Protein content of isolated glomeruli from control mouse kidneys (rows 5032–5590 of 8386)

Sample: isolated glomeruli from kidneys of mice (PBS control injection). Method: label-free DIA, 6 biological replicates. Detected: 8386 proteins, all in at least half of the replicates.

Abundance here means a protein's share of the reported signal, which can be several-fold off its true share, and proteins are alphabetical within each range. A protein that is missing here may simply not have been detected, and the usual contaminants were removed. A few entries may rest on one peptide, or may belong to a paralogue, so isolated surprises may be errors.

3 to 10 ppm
gene	name
Aamdc	Mth938 domain-containing protein
Abca2	ATP-binding cassette sub-family A member 2
Abcc2	ATP-binding cassette sub-family C member 2
Abcf3	ATP-binding cassette sub-family F member 3
Acp3	Prostatic acid phosphatase
Adamts1	A disintegrin and metalloproteinase with thrombospondin motifs 1
Adamtsl1	ADAMTS-like protein 1
Adap1	ArfGAP with dual PH domains 1
Adar	Double-stranded RNA-specific adenosine deaminase
Adck5	Uncharacterized aarF domain-containing protein kinase 5
Adi1	Acireductone dioxygenase
Adra2b	Alpha-2B adrenergic receptor
Aebp1	Adipocyte enhancer-binding protein 1
Agpat4	1-acyl-sn-glycerol-3-phosphate acyltransferase delta
Aifm2	Ferroptosis suppressor protein 1
Ajuba	LIM domain-containing protein ajuba
Akap7	A-kinase anchor protein 7 isoform gamma
Aldh18a1	Delta-1-pyrroline-5-carboxylate synthase
Alg13	UDP-N-acetylglucosamine transferase subunit ALG13
Alpk1	Alpha-protein kinase 1
Anapc2	Anaphase-promoting complex subunit 2
Angptl8	Angiopoietin-like protein 8
Apc	Adenomatous polyposis coli protein
Aplp1	Amyloid beta precursor like protein 1
Apoa5	Apolipoprotein A-V
Apoc4	Apolipoprotein C-IV
Apon	Apolipoprotein N
Arb2a	Cotranscriptional regulator ARB2A
Arf5	ADP-ribosylation factor 5
Arf6	ADP-ribosylation factor 6
Arhgap39	Rho GTPase-activating protein 39
Arhgef28	Rho guanine nucleotide exchange factor 28
Arhgef5	Rho guanine nucleotide exchange factor 5
Arhgef6	Rho guanine nucleotide exchange factor 6
Arl2	ADP-ribosylation factor-like protein 2
Armc6	Armadillo repeat-containing protein 6
Arrdc1	Arrestin domain-containing protein 1
Asxl2	Putative Polycomb group protein ASXL2
Atf2	Cyclic AMP-dependent transcription factor ATF-2
Atf7ip	Activating transcription factor 7-interacting protein 1
Aven	Cell death regulator Aven
Azgp1	Zinc-alpha-2-glycoprotein
Baiap2l2	BAR/IMD domain-containing adapter protein 2-like 2
Banp	Protein BANP
Baz2b	Bromodomain adjacent to zinc finger domain protein 2B
Bbx	HMG box transcription factor BBX
Bcar3	Breast cancer anti-estrogen resistance protein 3 homolog
Birc6	Dual E2 ubiquitin-conjugating enzyme/E3 ubiquitin-protein ligase BIRC6
Bnip3	BCL2/adenovirus E1B 19 kDa protein-interacting protein 3
Bok	Bcl-2-related ovarian killer protein
Brd7	Bromodomain-containing protein 7
Brms1l	Breast cancer metastasis-suppressor 1-like protein
Bsdc1	BSD domain-containing protein 1
Bspry	B box and SPRY domain-containing protein
Bst2	Bone marrow stromal antigen 2
Bud13	BUD13 homolog
Bud23	18S rRNA (guanine-N(7))-methyltransferase
C1s1	Complement C1s-1 subcomponent
Cables1	CDK5 and ABL1 enzyme substrate 1
Cactin	Splicing factor Cactin
Casc3	Protein CASC3
Casp6	Caspase-6
Cc2d2a	Coiled-coil and C2 domain-containing protein 2A
Ccdc137	Coiled-coil domain-containing protein 137
Ccdc141	Coiled-coil domain-containing protein 141
Ccl21a	C-C motif chemokine 21a
Ccz1	Vacuolar fusion protein CCZ1 homolog
Cd248	Endosialin
Cdc23	Cell division cycle protein 23 homolog
Cdc37l1	Hsp90 co-chaperone Cdc37-like 1
Cdcp1	CUB domain-containing protein 1
Cdk5rap2	CDK5 regulatory subunit-associated protein 2
Cdk5rap3	CDK5 regulatory subunit-associated protein 3
Cdkn2c	Cyclin-dependent kinase 4 inhibitor C
Cds1	Phosphatidate cytidylyltransferase 1
Ces2g	Carboxylic ester hydrolase
Chlsn	Cholesin
Ciz1	Matrin-type domain-containing protein
Clcnka	Chloride channel protein ClC-Ka
Cldn15	Claudin-15
Cldnd1	Claudin domain-containing protein 1
Cln5	Bis(monoacylglycero)phosphate synthase CLN5
Clptm1l	Lipid scramblase CLPTM1L
Cnot4	CCR4-NOT transcription complex subunit 4
Cnrip1	CB1 cannabinoid receptor-interacting protein 1
Cog7	Conserved oligomeric Golgi complex subunit 7
Commd6	COMM domain-containing protein 6
Copz2	Coatomer subunit zeta-2
Coro2a	Coronin-2A
Cox11	Cytochrome c oxidase assembly protein COX11, mitochondrial
Cox14	Cytochrome c oxidase assembly protein COX14
Cox4i2	Cytochrome c oxidase subunit 4 isoform 2, mitochondrial
Creb1	Cyclic AMP-responsive element-binding protein 1
Crmp1	Dihydropyrimidinase-related protein 1
Crtc1	CREB-regulated transcription coactivator 1
Csnk1g2	Casein kinase I isoform gamma-2
Cwf19l2	CWF19-like protein 2
Cyb5d2	Neuferricin
Cyld	Ubiquitin carboxyl-terminal hydrolase CYLD
Cyp2a5	Cytochrome P450 2A5
Cyp2j6	Cytochrome P450 2J6
Cyp4v2	Cytochrome P450 4V2
Cyth2	Cytohesin-2
Dad1	Dolichyl-diphosphooligosaccharide--protein glycosyltransferase subunit DAD1
Dapk1	Death-associated protein kinase 1
Dcun1d1	DCN1-like protein 1
Ddr1	Epithelial discoidin domain-containing receptor 1
Ddx24	ATP-dependent RNA helicase DDX24
Dennd10	DENN domain-containing protein 10
Dguok	Deoxyguanosine kinase, mitochondrial
Dhcr24	Delta(24)-sterol reductase
Dhdds	Dehydrodolichyl diphosphate synthase complex subunit Dhdds
Dhrs13	Dehydrogenase/reductase SDR family member 13
Dhrs3	Short-chain dehydrogenase/reductase 3
Dhx35	RNA helicase
Dhx8	ATP-dependent RNA helicase DHX8
Diaph2	Protein diaphanous homolog 2
Dimt1	Dimethyladenosine transferase
Dis3l2	DIS3-like exonuclease 2
Dlg5	Disks large homolog 5
Dmap1	DNA methyltransferase 1-associated protein 1
Dmxl2	DmX-like protein 2
Dnajc17	DnaJ homolog subfamily C member 17
Dnajc2	DnaJ homolog subfamily C member 2
Dnajc25	DnaJ homolog subfamily C member 25
Dnmt3a	DNA (cytosine-5)-methyltransferase 3A
Dpf3	Zinc finger protein DPF3
Dync2h1	Cytoplasmic dynein 2 heavy chain 1
E2f4	Transcription factor E2F4
Eapp	E2F-associated phosphoprotein
Edc3	Enhancer of mRNA-decapping protein 3
Efemp2	EGF-containing fibulin-like extracellular matrix protein 2
Eif1ax	Eukaryotic translation initiation factor 1A, X-chromosomal
Eif2b1	Translation initiation factor eIF2B subunit alpha
Eif2b2	Translation initiation factor eIF2B subunit beta
Eif4e2	Eukaryotic translation initiation factor 4E type 2
Elp3	Elongator complex protein 3
Eral1	GTPase Era, mitochondrial
Ergic2	Endoplasmic reticulum-Golgi intermediate compartment protein 2
Exd2	Exonuclease 3'-5' domain-containing protein 2
Exosc1	Exosome complex component CSL4
Ext2	Exostosin-2
F2	Prothrombin
Fads2	Acyl-CoA 6-desaturase
Fam114a2	Protein FAM114A2
Fam171a2	Protein FAM171A2
Fam83h	Protein FAM83H
Fars2	Phenylalanine--tRNA ligase, mitochondrial
Fblim1	Filamin-binding LIM protein 1
Fbxo22	F-box only protein 22
Fbxo28	F-box only protein 28
Fbxo46	F-box only protein 46
Fgfr1op2	FGFR1 oncogene partner 2 homolog
Fggy	FGGY carbohydrate kinase domain-containing protein
Fkbp10	Peptidyl-prolyl cis-trans isomerase FKBP10
Fkrp	Ribitol 5-phosphate transferase FKRP
Foxc2	Forkhead box protein C2
Foxred1	FAD-dependent oxidoreductase domain-containing protein 1
Fundc2	FUN14 domain-containing protein 2
Fyttd1	UAP56-interacting factor
Gabpb2	GA-binding protein subunit beta-2
Galnt1	Polypeptide N-acetylgalactosaminyltransferase 1
Galnt10	Polypeptide N-acetylgalactosaminyltransferase 10
Galt	Galactose-1-phosphate uridylyltransferase
Garre1	DUF4745 domain-containing protein
Gbp2	Guanylate-binding protein 2
Gdap2	Ganglioside-induced differentiation-associated protein 2
Gdpd1	Lysophospholipase D GDPD1
Gfra2	GDNF family receptor alpha-2
Glb1l	Beta-galactosidase-1-like protein
Glt28d2	N-acetylglucosaminyldiphosphodolichol N-acetylglucosaminyltransferase
Gm17949	Nucleoside-diphosphate kinase
Gm4450	3Beta_HSD domain-containing protein
Gmfg	Glia maturation factor gamma
Gnaz	Guanine nucleotide-binding protein G(z) subunit alpha
Gnb4	Guanine nucleotide-binding protein subunit beta-4
Gng7	Guanine nucleotide-binding protein G(I)/G(S)/G(O) subunit gamma-7
Gnl2	Nucleolar GTP-binding protein 2
Gnl3l	Guanine nucleotide-binding protein-like 3-like protein
Gpalpp1	GPALPP motifs-containing protein 1
Gpc6	Glypican-6
Gpsm3	G-protein-signaling modulator 3
Gpx6	Glutathione peroxidase 6
Gramd1b	Protein Aster-B
Grk5	G protein-coupled receptor kinase 5
Gtpbp3	5-taurinomethyluridine-[tRNA] synthase subunit GTPB3, mitochondrial
Guca2b	Guanylate cyclase activator 2B
Gys1	Glycogen [starch] synthase, muscle
H2-D1	H-2 class I histocompatibility antigen, D-P alpha chain
Hacd2	Very-long-chain (3R)-3-hydroxyacyl-CoA dehydratase 2
Hat1	Histone acetyltransferase type B catalytic subunit
Hdac2	Histone deacetylase 2
Hdac4	Histone deacetylase 4
Hdac5	Histone deacetylase 5
Heatr1	HEAT repeat-containing protein 1
Hectd1	E3 ubiquitin-protein ligase HECTD1
Hectd4	HECT domain-containing protein
Heph	Hephaestin
Higd1a	HIG1 domain family member 1A, mitochondrial
Hmbs	Porphobilinogen deaminase
Hmgn2	Non-histone chromosomal protein HMG-17
Hnf1b	Hepatocyte nuclear factor 1-beta
Hs2st1	Heparan sulfate 2-O-sulfotransferase 1
Hs3st3a1/Hs3st3b1	Heparan sulfate glucosamine 3-O-sulfotransferase 3A1
Hsd3b1	3 beta-hydroxysteroid dehydrogenase/Delta 5-->4-isomerase type 1
Idua	Alpha-L-iduronidase
Ifi44l	Interferon-induced protein 44-like
Ighv1-31	Ig-like domain-containing protein
Igkv12-41	Immunoglobulin kappa chain variable 12-41
Igkv4-57	Ig-like domain-containing protein
Igkv4-57-1	Ig-like domain-containing protein
Igkv5-48	Immunoglobulin kappa variable 5-48
Igkv6-13	Ig-like domain-containing protein
Igkv6-17	Immunoglobulin kappa chain variable 6-17
Ikbkg	NF-kappa-B essential modulator
Il17ra	Interleukin-17 receptor A
Ilkap	Integrin-linked kinase-associated serine/threonine phosphatase 2C
Impdh1	Inosine-5'-monophosphate dehydrogenase 1
Ino80	Chromatin-remodeling ATPase INO80
Insrr	Insulin receptor-related protein
Ints14	Integrator complex subunit 14
Ints4	Integrator complex subunit 4
Irag1	Inositol 1,4,5-triphosphate receptor associated 1
Irgq	Immunity-related GTPase family Q protein
Irs1	Insulin receptor substrate 1
Itgb8	Integrin beta-8
Kansl3	KAT8 regulatory NSL complex subunit 3
Kat7	Histone acetyltransferase KAT7
Kbtbd2	Kelch repeat and BTB domain-containing protein 2
Kdf1	Keratinocyte differentiation factor 1
Kdm2a	Lysine-specific demethylase 2A
Kdm5a	Lysine-specific demethylase 5A
Keap1	Kelch-like ECH-associated protein 1
Kif1b	Kinesin-like protein KIF1B
Kifc3	Kinesin-like protein KIFC3
Kpna1	Importin subunit alpha-5
Kti12	Protein KTI12 homolog
Lage3	EKC/KEOPS complex subunit Lage3
Ldb2	LIM domain-binding protein 2
Lgals8	Galectin-8
Lgr4	Leucine-rich repeat-containing G-protein coupled receptor 4
Llph	Protein LLP homolog
Lmbrd1	Lysosomal cobalamin transport escort protein LMBD1
Lmbrd2	G-protein coupled receptor-associated protein LMBRD2
Loxl1	Lysyl oxidase homolog 1
Lratd2	LRAT domain-containing 1
Lrrc57	Leucine-rich repeat-containing protein 57
Lsg1	Large subunit GTPase 1 homolog
Lsm1	U6 snRNA-associated Sm-like protein LSm1
Lsm14b	Protein LSM14 homolog B
Lss	Lanosterol synthase
Ltbp1	Latent-transforming growth factor beta-binding protein 1
Ltbr	Tumor necrosis factor receptor superfamily member 3
Lztfl1	Leucine zipper transcription factor-like protein 1
Mafg	Transcription factor MafG
Mal2	Protein MAL2
Mapk14	Mitogen-activated protein kinase 14
Mapkapk2	MAP kinase-activated protein kinase 2
Marcksl1	MARCKS-related protein
Mars2	Methionine--tRNA ligase, mitochondrial
Masp2	Mannan-binding lectin serine protease 2
Mbd1	Methyl-CpG-binding domain protein 1
Mbnl2	Muscleblind-like protein 2
Mcm3	DNA replication licensing factor MCM3
Med18	Mediator of RNA polymerase II transcription subunit 18
Med28	Mediator of RNA polymerase II transcription subunit 28
Mef2d	Myocyte-specific enhancer factor 2D
Men1	Menin
Mettl27	Methyltransf_25 domain-containing protein
Mfap2	Microfibrillar-associated protein 2
MGI:1916728	Uncharacterized protein C15orf61 homolog
MGI:1917841	Protein Njmu-R1
Mgme1	Mitochondrial genome maintenance exonuclease 1
Mideas	Mitotic deacetylase-associated SANT domain protein
Mier1	Mesoderm induction early response protein 1
Mlst8	Target of rapamycin complex subunit LST8
Morf4l1	Mortality factor 4-like protein 1
Mpi	Mannose-6-phosphate isomerase
Mpp2	MAGUK p55 subfamily member 2
Mppe1	Metallophosphoesterase 1
Mrpl42	Large ribosomal subunit protein mL42
Msrb1	Methionine-R-sulfoxide reductase B1
mt-Nd2	NADH-ubiquinone oxidoreductase chain 2
Mtfmt	Methionyl-tRNA formyltransferase, mitochondrial
Mtfp1	Mitochondrial fission process protein 1
Mtm1	Myotubularin
Mtmr1	Phosphatidylinositol-3-phosphate phosphatase MTMR1
Mto1	5-taurinomethyluridine-[tRNA] synthase subunit MTO1, mitochondrial
Mtus1	Microtubule-associated tumor suppressor 1 homolog
Mug2	Murinoglobulin-2
Myo19	Unconventional myosin-XIX
Myo7a	Unconventional myosin-VIIa
N4bp3	NEDD4-binding protein 3
Nacc1	Nucleus accumbens-associated protein 1
Natd1	Protein NATD1
Nelfb	Negative elongation factor B
Nfat5	Nuclear factor of activated T-cells 5
Nhlrc2	NHL repeat-containing protein 2
Ninj1	Ninjurin-1
Nod1	Nucleotide-binding oligomerization domain-containing protein 1
Nol4l	Nucleolar protein 4-like
Nol8	Nucleolar protein 8
Nol9	Polynucleotide 5'-hydroxyl-kinase NOL9
Nop53	Ribosome biogenesis protein NOP53
Notch3	Neurogenic locus notch homolog protein 3
Nova2	RNA-binding protein Nova-2
Nr1d2	Nuclear receptor subfamily 1 group D member 2
Nsd1	Histone-lysine N-methyltransferase, H3 lysine-36 specific
Nt5dc1	5'-nucleotidase domain-containing protein 1
Ntpcr	Cancer-related nucleoside-triphosphatase homolog
Ntrk3	NT-3 growth factor receptor
Nub1	NEDD8 ultimate buster 1
Nudcd1	NudC domain-containing protein 1
Nudt3	Diphosphoinositol polyphosphate phosphohydrolase 1
Nudt4	Diphosphoinositol polyphosphate phosphohydrolase 2
Oas1a	2'-5'-oligoadenylate synthase 1A
Ogdhl	Transket_pyr domain-containing protein
Oma1	Metalloendopeptidase OMA1, mitochondrial
Osbpl10	Oxysterol-binding protein-related protein 10
Osbpl11	Oxysterol-binding protein-related protein 11
Osbpl5	Oxysterol-binding protein-related protein 5
Pak1ip1	p21-activated protein kinase-interacting protein 1
Pan3	PAN2-PAN3 deadenylation complex subunit Pan3
Parp10	Protein mono-ADP-ribosyltransferase PARP10
Patl1	Protein PAT1 homolog 1
Pcdh7	Protocadherin 7
Pcm1	Pericentriolar material 1 protein
Pdcl	Phosducin-like protein
Pdp1	[Pyruvate dehydrogenase [acetyl-transferring]]-phosphatase 1, mitochondrial
Pdpk1	3-phosphoinositide-dependent protein kinase 1
Pdpr	Pyruvate dehydrogenase phosphatase regulatory subunit, mitochondrial
Pdrg1	p53 and DNA damage-regulated protein 1
Pdzd8	PDZ domain-containing protein 8
Pex1	Peroxisomal ATPase PEX1
Pgk2	Phosphoglycerate kinase 2
Phospho1	Phosphoethanolamine/phosphocholine phosphatase
Pigo	GPI ethanolamine phosphate transferase 3, catalytic subunit
Pih1d1	PIH1 domain-containing protein 1
Pik3r1	Phosphatidylinositol 3-kinase regulatory subunit alpha
Pikfyve	1-phosphatidylinositol 3-phosphate 5-kinase
Pitpnm1	Membrane-associated phosphatidylinositol transfer protein 1
Plscr4	Phospholipid scramblase 4
Pno1	RNA-binding protein PNO1
Poglut2	Protein O-glucosyltransferase 2
Polb	DNA polymerase beta
Pole3	DNA polymerase epsilon subunit 3
Polr2k	DNA-directed RNA polymerases I, II, and III subunit RPABC4
Polr3a	DNA-directed RNA polymerase subunit
Polr3f	DNA-directed RNA polymerase III subunit RPC6
Ppan	Suppressor of SWI4 1 homolog
Ppat	Amidophosphoribosyltransferase
Pphln1	Periphilin-1
Ppm1a	Protein phosphatase 1A
Ppm1k	Protein phosphatase Mn(2+)-dependent 1K
Ppp1r11	E3 ubiquitin-protein ligase PPP1R11
Ppp1r13b	Apoptosis-stimulating of p53 protein 1
Ppp1r8	Nuclear inhibitor of protein phosphatase 1
Ppp2r5a	Serine/threonine-protein phosphatase 2A 56 kDa regulatory subunit alpha isoform
Ppp3cb	Serine/threonine-protein phosphatase 2B catalytic subunit beta isoform
Ppp4r1	Serine/threonine-protein phosphatase 4 regulatory subunit 1
Prex2	Phosphatidylinositol 3,4,5-trisphosphate-dependent Rac exchanger 2 protein
Prkce	Protein kinase C epsilon type
Prpsap2	Phosphoribosyl pyrophosphate synthase-associated protein 2
Prss45	Inactive serine protease 45
Psen1	Presenilin-1
Psmb3	Proteasome subunit beta type-3
Psmd8	26S proteasome non-ATPase regulatory subunit 8
Psmg4	Proteasome assembly chaperone 4
Ptgis	Prostacyclin synthase
Ptpmt1	Phosphatidylglycerophosphatase and protein-tyrosine phosphatase 1
Ptpn6	Tyrosine-protein phosphatase non-receptor type 6
Ptprs	Receptor-type tyrosine-protein phosphatase S
Ptrh1	Probable peptidyl-tRNA hydrolase
Pum2	Pumilio homolog 2
Pxk	PX domain-containing protein kinase-like protein
Pxmp2	Peroxisomal membrane protein 2
QNG1	Queuosine 5'-phosphate N-glycosylase/hydrolase
Qsox2	Sulfhydryl oxidase 2
Rab11fip1	Rab11 family-interacting protein 1
Rab43	Ras-related protein Rab-43
Rab5if	GEL complex subunit OPTI
Rabggtb	Geranylgeranyl transferase type-2 subunit beta
Rabif	Guanine nucleotide exchange factor MSS4
Ramp2	Receptor activity-modifying protein 2
Rasa3	Ras GTPase-activating protein 3
Rasgrp2	RAS guanyl-releasing protein 2
Rbbp6	E3 ubiquitin-protein ligase RBBP6
Rbks	Ribokinase
Rbm26	RNA-binding protein 26
Reep5	Receptor expression-enhancing protein 5
Relb	Transcription factor RelB
Retnla	Resistin-like alpha
Retreg3	Reticulophagy regulator 3
Rflna	Refilin-A
Rfx1	MHC class II regulatory factor RFX1
Rgcc	Regulator of cell cycle RGCC
Rit1	GTP-binding protein Rit1
Rmnd1	Required for meiotic nuclear division protein 1 homolog
Rnf135	E3 ubiquitin-protein ligase RNF135
Robo1	Roundabout homolog 1
Rpap3	RNA polymerase II-associated protein 3
Rpl7l1	Large ribosomal subunit protein uL30-like 1
Rreb1	Ras-responsive element-binding protein 1
Rrp15	RRP15-like protein
Rrp7a	Ribosomal RNA-processing protein 7 homolog A
Rrp8	Ribosomal RNA-processing protein 8
Rusf1	RUS family member 1
Saa3	Serum amyloid A-3 protein
Sap30	Histone deacetylase complex subunit SAP30
Sap30l	Histone deacetylase complex subunit SAP30L
Scaf1	Splicing factor, arginine/serine-rich 19
Scarf1	Scavenger receptor class F member 1
Scfd2	Sec1 family domain-containing protein 2
Sdhc	Succinate dehydrogenase cytochrome b560 subunit, mitochondrial
Sec61g	Protein transport protein Sec61 subunit gamma
Selenos	Selenoprotein S
Selenot	Thioredoxin reductase-like selenoprotein T
Sema4d	Semaphorin-4D
Senp3	Sentrin-specific protease 3
Senp7	Sentrin-specific protease 7
Serinc3	Serine incorporator 3
Setd3	Actin-histidine N-methyltransferase
Setd7	Histone-lysine N-methyltransferase SETD7
Sft2d3	Vesicle transport protein SFT2C
Sftpb	Pulmonary surfactant-associated protein B
Sh3gl3	Endophilin-A3
Shc1	SHC-transforming protein 1
Shoc2	Leucine-rich repeat protein SHOC-2
Sirt2	NAD-dependent protein deacetylase sirtuin-2
Skic2	Superkiller complex protein 2
Skic3	Superkiller complex protein 3
Slc16a4	Monocarboxylate transporter 5
Slc1a5	Neutral amino acid transporter B(0)
Slc22a4	Solute carrier family 22 member 4
Slc22a5	Organic cation/carnitine transporter 2
Slc22a7	Solute carrier family 22 member 7
Slc23a2	Solute carrier family 23 member 2
Slc26a2	Sulfate transporter
Slc31a1	High affinity copper uptake protein 1
Slc35f2	Solute carrier family 35 member F2
Slc38a10	Solute carrier family 38 member 10
Slc6a13	Sodium- and chloride-dependent GABA transporter 2
Slit2	Slit homolog 2 protein
Smad3	Mothers against decapentaplegic homolog 3
Smg6	Telomerase-binding protein EST1A
Smg7	Nonsense-mediated mRNA decay factor SMG7
Smim1	Small integral membrane protein 1
Smo	Protein smoothened
Snx14	Sorting nexin-14
Snx16	Sorting nexin-16
Snx30	Sorting nexin-30
Sp1	Transcription factor Sp1
Sp110	Sp110 nuclear body protein
Spats2	Spermatogenesis-associated serine-rich protein 2
Spice1	Spindle and centriole-associated protein 1
Spint1	Kunitz-type protease inhibitor 1
Spryd7	SPRY domain-containing protein 7
Srm	Spermidine synthase
Stam	Signal transducing adapter molecule 1
Stam2	Signal transducing adapter molecule 2
Stard8	StAR-related lipid transfer protein 8
Stat3	Signal transducer and activator of transcription 3
Stx6	Syntaxin-6
Sumf2	Inactive C-alpha-formylglycine-generating enzyme 2
Surf4	Surfeit locus protein 4
Taf1	Transcription initiation factor TFIID subunit 1
Taf12	Transcription initiation factor TFIID subunit 12
Taf4	TAFH domain-containing protein
Tasor	Protein TASOR
Tax1bp1	Tax1-binding protein 1 homolog
Tbc1d13	TBC1 domain family member 13
Tbcel	Tubulin-specific chaperone cofactor E-like protein
Tbk1	Serine/threonine-protein kinase TBK1
Tbl1x	F-box-like/WD repeat-containing protein TBL1X
Tdrkh	Tudor and KH domain-containing protein
Tead1/Tead2/Tead3/…	Transcriptional enhancer factor TEF-1
Tefm	Transcription elongation factor, mitochondrial
Tfpi	Tissue factor pathway inhibitor
Tfrc	Transferrin receptor protein 1
Tiprl	TIP41-like protein
Tmem168	Transmembrane protein 168
Tmem256	Transmembrane protein 256
Tmem260	Protein O-mannosyl-transferase TMEM260
Tmem263	Transmembrane protein 263
Tmem51	Transmembrane protein 51
Tmem63b	Mechanosensitive cation channel TMEM63B
Tmem65	Transmembrane protein 65
Tmppe	Metallophos domain-containing protein
Tmub1	Transmembrane and ubiquitin-like domain-containing protein 1
Tor1aip2	Torsin-1A-interacting protein 2
Tor1b	Torsin-1B
Tox4	TOX high mobility group box family member 4
Tradd	Tumor necrosis factor receptor type 1-associated DEATH domain protein
Traf2	TNF receptor-associated factor 2
Traf4	TNF receptor-associated factor 4
Trappc2	Trafficking protein particle complex subunit 2
Trappc6b	Trafficking protein particle complex subunit 6B
Treh	Trehalase
Trim2	Tripartite motif-containing protein 2
Trim34a	E3 ubiquitin-protein ligase TRIM34A
Trio	Triple functional domain protein
Tssc4	U5 small nuclear ribonucleoprotein TSSC4
Ttll12	Tubulin--tyrosine ligase-like protein 12
Txnrd3	Thioredoxin reductase 3
Uap1	UDP-N-acetylhexosamine pyrophosphorylase
Ube2b	Ubiquitin-conjugating enzyme E2 B
Ube2k	Ubiquitin-conjugating enzyme E2 K
Ubxn7	UBX domain-containing protein 7
Uhrf1bp1	Chorein_N domain-containing protein
Umps	Uridine 5'-monophosphate synthase
Unc45a	Protein unc-45 homolog A
Unc5c	Netrin receptor UNC5C
Usp16	Ubiquitin carboxyl-terminal hydrolase 16
Usp46	Ubiquitin carboxyl-terminal hydrolase 46
Usp8	Ubiquitin carboxyl-terminal hydrolase 8
Utp11	Probable U3 small nucleolar RNA-associated protein 11
Utp23	rRNA-processing protein UTP23 homolog
Uxs1	UDP-glucuronic acid decarboxylase 1
Vamp4	Vesicle-associated membrane protein 4
Vasn	Vasorin
Vcan	Versican core protein
Vcpip1	Deubiquitinating protein VCPIP1
Vdr	Vitamin D3 receptor
Vegfa	Vascular endothelial growth factor A, long form
Vill	Villin-like protein
Vldlr	Very low-density lipoprotein receptor
Vps13d	UBA domain-containing protein
Vps25	Vacuolar protein-sorting-associated protein 25
Vps26b	Vacuolar protein sorting-associated protein 26B
Vps26c	Vacuolar protein sorting-associated protein 26C
Vps33b	Vacuolar protein sorting-associated protein 33B
Vps39	Vam6/Vps39-like protein
Wdr11	WD repeat-containing protein 11
Wdr36	WD_REPEATS_REGION domain-containing protein
Wdr77	Methylosome protein WDR77
Wdr90	WD repeat-containing protein 90
Wls	Protein wntless homolog
Wnk4	Serine/threonine-protein kinase WNK4
Xpr1	Solute carrier family 53 member 1
Yrdc	Threonylcarbamoyl-AMP synthase
Zbtb4	Zinc finger and BTB domain-containing protein 4
Zc3hc1	Zinc finger C3HC-type protein 1
Zdhhc8	Palmitoyltransferase ZDHHC8
Zeb1	Zinc finger E-box-binding homeobox 1
Zfand1	AN1-type zinc finger protein 1
Zfp384	Zinc finger protein 384
Zfp398	Zinc finger protein 398
Zfx	Zinc finger X-chromosomal protein
Zfyve1	Zinc finger FYVE domain-containing protein 1
Zfyve16	Zinc finger FYVE domain-containing protein 16
Zfyve19	Abscission/NoCut checkpoint regulator
Zg16	Zymogen granule membrane protein 16
Znf143	Zinc finger protein 143
Znf280c	Zinc finger protein 280C
Znf423	Zinc finger protein 423
Znf503	Zinc finger protein 503
Zrsr2-ps1	U2 small nuclear ribonucleoprotein auxiliary factor 35 kDa subunit-related protein 2-like
Zscan26	Zinc finger and SCAN domain-containing protein 26
Zzef1	Zinc finger ZZ-type and EF-hand domain-containing protein 1